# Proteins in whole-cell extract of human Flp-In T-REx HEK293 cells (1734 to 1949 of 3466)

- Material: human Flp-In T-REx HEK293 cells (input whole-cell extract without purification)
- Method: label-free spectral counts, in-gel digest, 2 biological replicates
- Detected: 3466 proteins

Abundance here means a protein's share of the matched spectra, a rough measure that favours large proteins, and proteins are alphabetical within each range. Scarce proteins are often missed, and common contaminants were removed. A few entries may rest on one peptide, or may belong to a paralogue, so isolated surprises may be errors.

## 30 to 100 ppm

| gene | accession |
| --- | --- |
| ABCB10 | Q9NRK6 |
| ACSF2 | Q96CM8 |
| ACSS1 | Q9NUB1 |
| ACTL6A | O96019 |
| ADD2 | P35612 |
| ADISSP | Q9GZN8 |
| AFG2A | Q8NB90 |
| AGTRAP | Q6RW13 |
| AIP | O00170 |
| AKR7A2 | O43488 |
| ALYREF | Q86V81 |
| ANK3 | Q12955 |
| ANLN | Q9NQW6 |
| AP3M2 | P53677 |
| ARHGEF2 | Q92974 |
| ATG9A | Q7Z3C6 |
| BBOF1 | Q8ND07 |
| BLMH | Q13867 |
| BOLA2 | Q9H3K6 |
| BOP1 | Q14137 |
| CCNT1 | O60563 |
| CDK16 | Q00536 |
| CDK4 | P11802 |
| CDK9 | P50750 |
| CHTF18 | Q8WVB6 |
| CLASP1 | Q7Z460 |
| COG5 | Q9UP83 |
| COPE | O14579 |
| COPZ1 | P61923 |
| COX15 | Q7KZN9 |
| COX6C | P09669 |
| CPS1 | P31327 |
| CRMP1 | Q14194 |
| CRNKL1 | Q9BZJ0 |
| CSNK2A2 | P19784 |
| CSTF1 | Q05048 |
| CSTF2 | P33240 |
| CTSD | P07339 |
| DAP3 | P51398 |
| DECR1 | Q16698 |
| DERL1 | Q9BUN8 |
| DHX40 | Q8IX18 |
| DICER1 | Q9UPY3 |
| DKC1 | O60832 |
| DPP9 | Q86TI2 |
| EFHD2 | Q96C19 |
| EFL1 | Q7Z2Z2 |
| EIF2B1 | Q14232 |
| EIF2B4 | Q9UI10 |
| EIF3J | O75822 |
| EPB41L1 | Q9H4G0 |
| FAM50B | Q9Y247 |
| FAM98A | Q8NCA5 |
| FAM98B | Q52LJ0 |
| FAR1 | Q8WVX9 |
| FASTKD2 | Q9NYY8 |
| FHOD1 | Q9Y613 |
| FKBP8 | Q14318 |
| FNTA | P49354 |
| FOXK1 | P85037 |
| GET3 | O43681 |
| GLMN | Q92990 |
| GMDS | O60547 |
| GMPPA | Q96IJ6 |
| GMPPB | Q9Y5P6 |
| GOLGA3 | Q08378 |
| GTF2F1 | P35269 |
| GYG1 | P46976 |
| HAUS6 | Q7Z4H7 |
| HMBS | P08397 |
| IDH3G | P51553 |
| IDI1 | Q13907 |
| INTS4 | Q96HW7 |
| JUP | P14923 |
| KHDRBS3 | O75525 |
| KIF1B | O60333 |
| KRT20 | P35900 |
| LMAN2 | Q12907 |
| LRP1 | Q07954 |
| LSS | P48449 |
| MACROH2A2 | Q9P0M6 |
| MAD1L1 | Q9Y6D9 |
| MAVS | Q7Z434 |
| MED23 | Q9ULK4 |
| MGST3 | O14880 |
| MIF | P14174 |
| MPDU1 | O75352 |
| MRPL38 | Q96DV4 |
| MRPS31 | Q92665 |
| MRPS5 | P82675 |
| MT-CO2 | P00403 |
| MTCH1 | Q9NZJ7 |
| NAPA | P54920 |
| NBEA | Q8NFP9 |
| NCDN | Q9UBB6 |
| NISCH | Q9Y2I1 |
| NOP56 | O00567 |
| NUB1 | Q9Y5A7 |
| NUP50 | Q9UKX7 |
| OPA1 | O60313 |
| ORC2 | Q13416 |
| PABPC1L2A | Q5JQF8 |
| PABPC4L | P0CB38 |
| PAFAH1B2 | P68402 |
| PALS2 | Q9NZW5 |
| PAPOLG | Q9BWT3 |
| PATL1 | Q86TB9 |
| PAXBP1 | Q9Y5B6 |
| PDLIM1 | O00151 |
| PDXK | O00764 |
| PGLS | O95336 |
| PI4KA | P42356 |
| PKLR | P30613 |
| PLCH1 | Q4KWH8 |
| PLD3 | Q8IV08 |
| PLIN3 | O60664 |
| PLPBP | O94903 |
| POLE | Q07864 |
| POLR1B | Q9H9Y6 |
| POLR3B | Q9NW08 |
| PPFIA1 | Q13136 |
| PPP2R2B | Q00005 |
| PPP3CB | P16298 |
| PPP4R2 | Q9NY27 |
| PRIM1 | P49642 |
| PRKACB | P22694 |
| PRKCI | P41743 |
| PRRC1 | Q96M27 |
| PRXL2A | Q9BRX8 |
| PSMD10 | O75832 |
| PSME1 | Q06323 |
| PSMF1 | Q92530 |
| PTBP3 | O95758 |
| PUM2 | Q8TB72 |
| PWP2 | Q15269 |
| RAB15 | P59190 |
| RAB3GAP1 | Q15042 |
| RAB5B | P61020 |
| RAB6A | P20340 |
| RAB6B | Q9NRW1 |
| RAC2 | P15153 |
| RACK1 | P63244 |
| RAP1A | P62834 |
| RB1 | P06400 |
| RBM22 | Q9NW64 |
| RDH11 | Q8TC12 |
| RELCH | Q9P260 |
| RFC2 | P35250 |
| RFC3 | P40938 |
| RFC4 | P35249 |
| RPRD2 | Q5VT52 |
| RPS6KA2 | Q15349 |
| RPS6KA6 | Q9UK32 |
| RPTOR | Q8N122 |
| RRM2 | P31350 |
| RSF1 | Q96T23 |
| RTCA | O00442 |
| RTN3 | O95197 |
| SAR1A | Q9NR31 |
| SARNP | P82979 |
| SCARB2 | Q14108 |
| SEC61A2 | Q9H9S3 |
| SEC62 | Q99442 |
| SERPINB6 | P35237 |
| SGTA | O43765 |
| SKIC8 | Q9GZS3 |
| SLC38A2 | Q96QD8 |
| SLC4A1AP | Q9BWU0 |
| SMN1 | Q16637 |
| SNRPB2 | P08579 |
| SNRPE | P62304 |
| SNRPF | P62306 |
| SPCS1 | Q9Y6A9 |
| SPCS2 | Q15005 |
| SPTBN4 | Q9H254 |
| SRSF3 | P84103 |
| SRSF8 | Q9BRL6 |
| SSR3 | Q9UNL2 |
| STK24 | Q9Y6E0 |
| STRN | O43815 |
| SUMO1 | P63165 |
| TACC3 | Q9Y6A5 |
| TBL1X | O60907 |
| TBL2 | Q9Y4P3 |
| TELO2 | Q9Y4R8 |
| TEX10 | Q9NXF1 |
| TIMELESS | Q9UNS1 |
| TIPRL | O75663 |
| TJP1 | Q07157 |
| TLE2 | Q04725 |
| TMCO1 | Q9UM00 |
| TMEM41B | Q5BJD5 |
| TNKS1BP1 | Q9C0C2 |
| TOP1MT | Q969P6 |
| TOP2A | P11388 |
| TOP2B | Q02880 |
| TPT1 | P13693 |
| TRIP12 | Q14669 |
| TRIP6 | Q15654 |
| TSNAX | Q99598 |
| TUBGCP2 | Q9BSJ2 |
| UBAP2 | Q5T6F2 |
| UBE2K | P61086 |
| UBE2M | P61081 |
| UBE2NL | Q5JXB2 |
| UBE2V1 | Q13404 |
| UBLCP1 | Q8WVY7 |
| UQCR10 | Q9UDW1 |
| USP19 | O94966 |
| USP28 | Q96RU2 |
| VAMP7 | P51809 |
| VTA1 | Q9NP79 |
| WDR48 | Q8TAF3 |
| WNK4 | Q96J92 |
| YLPM1 | P49750 |
| ZC3H14 | Q6PJT7 |